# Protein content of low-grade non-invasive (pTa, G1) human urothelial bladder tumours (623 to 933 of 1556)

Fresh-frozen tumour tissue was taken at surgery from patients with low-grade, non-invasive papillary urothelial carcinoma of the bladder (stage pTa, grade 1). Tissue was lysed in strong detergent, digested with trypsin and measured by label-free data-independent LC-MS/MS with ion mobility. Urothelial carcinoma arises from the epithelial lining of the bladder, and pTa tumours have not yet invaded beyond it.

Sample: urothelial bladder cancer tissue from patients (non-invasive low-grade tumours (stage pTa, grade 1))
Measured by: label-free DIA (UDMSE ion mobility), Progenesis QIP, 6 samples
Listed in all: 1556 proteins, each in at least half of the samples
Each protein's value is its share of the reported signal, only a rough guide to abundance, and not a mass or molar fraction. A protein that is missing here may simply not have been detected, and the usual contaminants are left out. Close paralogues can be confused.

| Symbol | Protein id | Abundance (%) |
| --- | --- | --- |
| ASPH | Q12797 | 0.033 |
| BGN | P21810 | 0.033 |
| PSMD3 | O43242 | 0.033 |
| RPRD1B | Q9NQG5 | 0.032 |
| TAF15 | Q92804 | 0.032 |
| F11R | Q9Y624 | 0.032 |
| PDXK | O00764 | 0.032 |
| PYGB | P11216 | 0.032 |
| FH | P07954 | 0.032 |
| SEPTIN9 | Q9UHD8 | 0.032 |
| SLC25A5 | P05141 | 0.032 |
| EIF2S1 | P05198 | 0.031 |
| PALLD | Q8WX93 | 0.031 |
| CPNE1 | Q99829 | 0.031 |
| TPM3 | P06753 | 0.031 |
| TMT1A | Q9H8H3 | 0.031 |
| TNKS1BP1 | Q9C0C2 | 0.031 |
| RAB41 | Q5JT25 | 0.031 |
| PSMA6 | P60900 | 0.031 |
| TMX1 | Q9H3N1 | 0.031 |
| METTL4 | Q8N3J2 | 0.031 |
| NDRG1 | Q92597 | 0.031 |
| ITGA6 | P23229 | 0.031 |
| HLA-B | P01889 | 0.031 |
| DNM2 | P50570 | 0.031 |
| ALDH2 | P05091 | 0.03 |
| GPD2 | P43304 | 0.03 |
| CBR3 | O75828 | 0.03 |
| PFN2 | P35080 | 0.03 |
| RPL36A/RPL36AL | P83881 | 0.03 |
| GSTM5 | P46439 | 0.03 |
| ITGB4 | P16144 | 0.03 |
| ATP1A2 | P50993 | 0.029 |
| CSTB | P04080 | 0.029 |
| PPIAL4E/PPIAL4F/PPIAL4D/… | A0A075B759 | 0.029 |
| HSPA2 | P54652 | 0.029 |
| MAOA | P21397 | 0.029 |
| SERPINB9 | P50453 | 0.029 |
| PLS3 | P13797 | 0.029 |
| ITIH2 | P19823 | 0.028 |
| CCDC144A | A2RUR9 | 0.028 |
| RPL5 | P46777 | 0.028 |
| RPL34 | P49207 | 0.028 |
| RPL10A | P62906 | 0.028 |
| EIF3D | O15371 | 0.028 |
| ARFIP1 | P53367 | 0.028 |
| TXNDC5 | Q8NBS9 | 0.028 |
| GREM1 | O60565 | 0.028 |
| HIBCH | Q6NVY1 | 0.028 |
| NIN | Q8N4C6 | 0.028 |
| UPK3BL1/UPK3BL2 | B0FP48 | 0.028 |
| MYO5B | Q9ULV0 | 0.028 |
| TPM1 | P09493 | 0.028 |
| PRG2 | P13727 | 0.028 |
| HNRNPA0 | Q13151 | 0.028 |
| CYB5R3 | P00387 | 0.027 |
| ATP5PB | P24539 | 0.027 |
| HSP90B2P | Q58FF3 | 0.027 |
| CACYBP | Q9HB71 | 0.027 |
| GDI1 | P31150 | 0.027 |
| EIF6 | P56537 | 0.027 |
| FAU | P62861 | 0.027 |
| HMGN1 | P05114 | 0.027 |
| KCTD12 | Q96CX2 | 0.027 |
| PAFAH1B3 | Q15102 | 0.027 |
| CAST | P20810 | 0.026 |
| LRRC59 | Q96AG4 | 0.026 |
| GBP1 | P32455 | 0.026 |
| MRTFB | Q9ULH7 | 0.026 |
| PLEK | P08567 | 0.026 |
| GNB1 | P62873 | 0.026 |
| FAM43A | Q8N2R8 | 0.026 |
| G6PD | P11413 | 0.026 |
| RPL27A | P46776 | 0.026 |
| APEX1 | P27695 | 0.026 |
| PCCB | P05166 | 0.026 |
| ARF1/ARF3 | P84077 | 0.026 |
| KNG1 | P01042 | 0.026 |
| EPS8L2 | Q9H6S3 | 0.026 |
| RUVBL1 | Q9Y265 | 0.026 |
| GARS1 | P41250 | 0.026 |
| NME2P1 | O60361 | 0.025 |
| EIF2S2 | P20042 | 0.025 |
| CBL | P22681 | 0.025 |
| PGAM2 | P15259 | 0.025 |
| GLUD1 | P00367 | 0.025 |
| GATC | O43716 | 0.025 |
| HARS1 | P12081 | 0.025 |
| LTA4H | P09960 | 0.025 |
| UQCRFS1 | P47985 | 0.025 |
| SLC25A1 | P53007 | 0.025 |
| POTEKP | Q9BYX7 | 0.025 |
| TOPAZ1 | Q8N9V7 | 0.025 |
| RAD50 | Q92878 | 0.025 |
| RPS7 | P62081 | 0.025 |
| TNFAIP8 | O95379 | 0.025 |
| ENO2 | P09104 | 0.025 |
| NSUN2 | Q08J23 | 0.025 |
| UBE2D2/UBE2D3 | P62837 | 0.024 |
| LY75 | O60449 | 0.024 |
| PLXNA1 | Q9UIW2 | 0.024 |
| NONO | Q15233 | 0.024 |
| FOLH1/FOLH1B | Q04609 | 0.024 |
| EFEMP1 | Q12805 | 0.024 |
| SRSF3 | P84103 | 0.024 |
| SOD2 | P04179 | 0.024 |
| PSMA2 | P25787 | 0.024 |
| RHOG | P84095 | 0.024 |
| ACAA2 | P42765 | 0.024 |
| RARS1 | P54136 | 0.023 |
| C4A | P0C0L4 | 0.023 |
| SSB | P05455 | 0.023 |
| NQO1 | P15559 | 0.023 |
| CTNNB1 | P35222 | 0.023 |
| ACSL5 | Q9ULC5 | 0.023 |
| SERPINC1 | P01008 | 0.023 |
| EEF1A2 | Q05639 | 0.023 |
| F13A1 | P00488 | 0.023 |
| EIF4A3 | P38919 | 0.023 |
| RPN2 | P04844 | 0.023 |
| NINL | Q9Y2I6 | 0.023 |
| MYL12A/MYL12B | P19105 | 0.022 |
| ERP44 | Q9BS26 | 0.022 |
| APCS | P02743 | 0.022 |
| ACY1 | Q03154 | 0.022 |
| RPLP2 | P05387 | 0.022 |
| ADIRF | Q15847 | 0.022 |
| SUB1 | P53999 | 0.022 |
| CFAP144 | A6NL82 | 0.022 |
| SSRP1 | Q08945 | 0.022 |
| CTSG | P08311 | 0.021 |
| DHX15 | O43143 | 0.021 |
| HNRNPA3 | P51991 | 0.021 |
| RPL29 | P47914 | 0.021 |
| CCDC185 | Q8N715 | 0.021 |
| SH3BGRL3 | Q9H299 | 0.021 |
| ANKRD62/ANKRD36BP1 | A6NC57 | 0.021 |
| PSMD12 | O00232 | 0.021 |
| IFT172 | Q9UG01 | 0.021 |
| EEF1B2 | P24534 | 0.021 |
| NOP58 | Q9Y2X3 | 0.021 |
| CCDC141 | Q6ZP82 | 0.021 |
| DGKA | P23743 | 0.02 |
| CNP | P09543 | 0.02 |
| PPP2R1B | P30154 | 0.02 |
| RAB2A | P61019 | 0.02 |
| PRELP | P51888 | 0.02 |
| STOM | P27105 | 0.02 |
| HSD17B10 | Q99714 | 0.02 |
| PSMB6 | P28072 | 0.02 |
| ASS1 | P00966 | 0.02 |
| ALDH9A1 | P49189 | 0.02 |
| GLOD4 | Q9HC38 | 0.02 |
| ERO1A | Q96HE7 | 0.02 |
| ETFB | P38117 | 0.02 |
| ILF3 | Q12906 | 0.02 |
| LY6D | Q14210 | 0.02 |
| NOLC1 | Q14978 | 0.019 |
| UGT1A10/UGT1A7 | Q9HAW8 | 0.019 |
| C4BPA | P04003 | 0.019 |
| HEXB | P07686 | 0.019 |
| CYBB | P04839 | 0.019 |
| SYNM | O15061 | 0.019 |
| NUCKS1 | Q9H1E3 | 0.019 |
| AHSA1 | O95433 | 0.019 |
| WBP1L | Q9NX94 | 0.019 |
| SAFB | Q15424 | 0.019 |
| NKD2 | Q969F2 | 0.019 |
| FTL | P02792 | 0.019 |
| CCT6B | Q92526 | 0.019 |
| RNASE3 | P12724 | 0.019 |
| IMMT | Q16891 | 0.019 |
| DRG2 | P55039 | 0.019 |
| IGHV1-69D/IGHV1-69 | A0A0B4J2H0 | 0.018 |
| VPS35 | Q96QK1 | 0.018 |
| RPL13 | P26373 | 0.018 |
| MRPL1 | Q9BYD6 | 0.018 |
| ERBIN | Q96RT1 | 0.018 |
| VAMP3 | Q15836 | 0.018 |
| RPL14 | P50914 | 0.018 |
| RAB1B/RAB1C | Q9H0U4 | 0.018 |
| VASP | P50552 | 0.018 |
| DDT/DDTL | P30046 | 0.018 |
| FBLN5 | Q9UBX5 | 0.018 |
| OAS1 | P00973 | 0.018 |
| LDHAL6B | Q9BYZ2 | 0.018 |
| UFL1 | O94874 | 0.018 |
| TTR | P02766 | 0.018 |
| HNRNPH2 | P55795 | 0.018 |
| ESRP1 | Q6NXG1 | 0.017 |
| ARL3 | P36405 | 0.017 |
| GART | P22102 | 0.017 |
| NAP1L1 | P55209 | 0.017 |
| HSPA4L | O95757 | 0.017 |
| ESYT1 | Q9BSJ8 | 0.017 |
| FAAH | O00519 | 0.017 |
| ODAD2 | Q5T2S8 | 0.017 |
| HLA-DQA2 | P01906 | 0.017 |
| CORO1B | Q9BR76 | 0.017 |
| PTPA | Q15257 | 0.017 |
| PDLIM7 | Q9NR12 | 0.017 |
| ECH1 | Q13011 | 0.017 |
| MYL6 | P60660 | 0.017 |
| HMGB1P1 | B2RPK0 | 0.017 |
| TMEM43 | Q9BTV4 | 0.017 |
| MZB1 | Q8WU39 | 0.017 |
| IGLC7 | A0M8Q6 | 0.017 |
| JUP | P14923 | 0.016 |
| ZNF321P/ZNF468/ZNF813 | Q8N8H1 | 0.016 |
| CD2AP | Q9Y5K6 | 0.016 |
| HLA-DRA | P01903 | 0.016 |
| PSMC4 | P43686 | 0.016 |
| RAB35 | Q15286 | 0.016 |
| GSTM3 | P21266 | 0.016 |
| POTEF | A5A3E0 | 0.016 |
| TSR1 | Q2NL82 | 0.016 |
| SLC4A1 | P02730 | 0.016 |
| MAPK1/MAPK3 | P28482 | 0.016 |
| ALDH5A1 | P51649 | 0.016 |
| HDAC2/HDAC1 | Q92769 | 0.016 |
| NME2 | P22392 | 0.016 |
| U2AF2 | P26368 | 0.015 |
| AKR1D1 | P51857 | 0.015 |
| INTS1 | Q8N201 | 0.015 |
| LMAN2 | Q12907 | 0.015 |
| RPL8 | P62917 | 0.015 |
| CFB | P00751 | 0.015 |
| PTBP3 | O95758 | 0.015 |
| IGHA2 | P01877 | 0.015 |
| NDUFS1 | P28331 | 0.015 |
| C1QBP | Q07021 | 0.015 |
| UBE2L5 | A0A1B0GUS4 | 0.015 |
| PSMC5 | P62195 | 0.015 |
| IMPDH2 | P12268 | 0.015 |
| PMFBP1 | Q8TBY8 | 0.015 |
| TWIST1 | Q15672 | 0.015 |
| TYMP | P19971 | 0.015 |
| TXNL1 | O43396 | 0.015 |
| RPS25 | P62851 | 0.015 |
| PMVK | Q15126 | 0.015 |
| ALDH1B1 | P30837 | 0.015 |
| YKT6 | O15498 | 0.015 |
| DPP3 | Q9NY33 | 0.015 |
| CASP8AP2 | Q9UKL3 | 0.014 |
| MPRIP | Q6WCQ1 | 0.014 |
| AZU1 | P20160 | 0.014 |
| CTSE | P14091 | 0.014 |
| EFTUD2 | Q15029 | 0.014 |
| ATP5F1C | P36542 | 0.014 |
| EXOC4 | Q96A65 | 0.014 |
| CDK14 | O94921 | 0.014 |
| TARDBP | Q13148 | 0.014 |
| NID1 | P14543 | 0.014 |
| SEPTIN14 | Q6ZU15 | 0.014 |
| RAB5B | P61020 | 0.014 |
| SEC23A | Q15436 | 0.014 |
| UBE2L3 | P68036 | 0.014 |
| LRRC47 | Q8N1G4 | 0.014 |
| ANKRD12 | Q6UB98 | 0.014 |
| TUBAL3 | A6NHL2 | 0.014 |
| TOR1AIP1 | Q5JTV8 | 0.014 |
| RTN4 | Q9NQC3 | 0.014 |
| RPL15 | P61313 | 0.014 |
| COTL1 | Q14019 | 0.014 |
| C1QB | P02746 | 0.014 |
| LRPPRC | P42704 | 0.014 |
| LRP5 | O75197 | 0.013 |
| GDA | Q9Y2T3 | 0.013 |
| ETFBKMT | Q8IXQ9 | 0.013 |
| SAR1B | Q9Y6B6 | 0.013 |
| PPIF | P30405 | 0.013 |
| ERMP1 | Q7Z2K6 | 0.013 |
| DNAJC10 | Q8IXB1 | 0.013 |
| RAB31 | Q13636 | 0.013 |
| DCPS | Q96C86 | 0.013 |
| SAMHD1 | Q9Y3Z3 | 0.013 |
| GLUD2 | P49448 | 0.013 |
| CBX3 | Q13185 | 0.013 |
| DNAJB1 | P25685 | 0.013 |
| NDUFA11 | Q86Y39 | 0.013 |
| TMEM30CP | A0ZSE6 | 0.013 |
| DARS1 | P14868 | 0.013 |
| RPS27A/UBB/UBC/… | P62979 | 0.013 |
| SLC3A2 | P08195 | 0.013 |
| SLC25A6 | P12236 | 0.013 |
| NIT2 | Q9NQR4 | 0.012 |
| IGLL5/IGLC1 | B9A064 | 0.012 |
| SP100 | P23497 | 0.012 |
| CTSB | P07858 | 0.012 |
| RHOB | P62745 | 0.012 |
| CAPZA2 | P47755 | 0.012 |
| HRG | P04196 | 0.012 |
| PGLS | O95336 | 0.012 |
| HEBP2 | Q9Y5Z4 | 0.012 |
| ADGRF2P | Q8IZF7 | 0.012 |
| TUBB6 | Q9BUF5 | 0.012 |
| CPSF6 | Q16630 | 0.012 |
| FSTL1 | Q12841 | 0.012 |
| TMED10 | P49755 | 0.012 |
| ROBO1 | Q9Y6N7 | 0.012 |
| ETF1 | P62495 | 0.012 |
| CAPZB | P47756 | 0.012 |
| IGLC6 | P0CF74 | 0.012 |
| OTUB1 | Q96FW1 | 0.012 |
| SAE1 | Q9UBE0 | 0.012 |
| CALM1/CALM2/CALM3 | P0DP23 | 0.012 |
| DDX3X | O00571 | 0.012 |
| PSMB2 | P49721 | 0.012 |
| RPL28 | P46779 | 0.012 |
| ATP5PD | O75947 | 0.012 |
| TKFC | Q3LXA3 | 0.012 |